## GDI2, Rab GDP dissociation inhibitor in Equus caballus

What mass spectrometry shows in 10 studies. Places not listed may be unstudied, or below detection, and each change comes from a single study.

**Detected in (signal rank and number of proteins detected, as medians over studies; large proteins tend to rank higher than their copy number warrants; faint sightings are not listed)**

- myofibroblasts  rank 48 of 3200 (1 study)
- uterine fluid  rank 67 of 360 (1 study)
- articular cartilage  rank 220 of 3000 (1 study)
- yolk sac fluid  rank 110 of 660 (1 study)
- endometrium  rank 240 of 2000 (1 study)
- common digital extensor tendon  rank 380 of 3800 (1 study)
- dental pulp  rank 190 of 880 (1 study)
- seminal plasma  rank 160 of 550 (1 study)
- superficial digital flexor tendon  rank 450 of 4600 (1 study)
- right ventricle  rank 460 of 4600 (1 study)
- deep digital flexor tendon  rank 430 of 3900 (1 study)
- left ventricle  rank 480 of 3600 (2 studies, 420 to 530)
- left atrium  rank 490 of 3100 (3 studies, 430 to 650)
- right atrium  rank 610 of 3900 (2 studies, 540 to 680)

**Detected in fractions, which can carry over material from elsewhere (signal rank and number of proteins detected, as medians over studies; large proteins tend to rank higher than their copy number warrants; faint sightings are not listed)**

- co-culture, culture medium  rank 140 of 600 (1 study)
- myofibroblasts, culture medium  rank 170 of 610 (1 study)